CES3, Carboxylic ester hydrolase in Sus scrofa [I3LEI5]

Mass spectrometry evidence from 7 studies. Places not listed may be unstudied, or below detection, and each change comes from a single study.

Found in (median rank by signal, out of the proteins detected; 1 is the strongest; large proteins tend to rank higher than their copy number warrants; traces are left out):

liver	#170 of 3700 (2 studies, 170 to 180)
duodenum	#400 of 3500 (1 study)
endometrium	#570 of 5100 (1 study)
jejunum	#620 of 3500 (1 study)
jejunum	#520 of 1300 (1 study)
ileum	#1300 of 3300 (1 study)
stomach pylorus	#1300 of 3000 (1 study)
distal colon	#1700 of 3200 (1 study)
granulosa cells	#2200 of 4300 (1 study)

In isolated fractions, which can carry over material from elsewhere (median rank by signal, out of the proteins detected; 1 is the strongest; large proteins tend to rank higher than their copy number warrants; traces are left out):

liver, microsomes	#200 of 1800 (1 study)

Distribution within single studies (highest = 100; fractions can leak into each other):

jejunum 100, distal colon 36, proximal colon 29

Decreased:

PEDV infection vs uninfected control, in jejunum of 7-day-old piglets: 5.5x (n=7)

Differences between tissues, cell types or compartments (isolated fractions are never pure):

jejunum vs proximal colon, in gastrointestinal mucus of adult pig: 3.1x higher (n=3)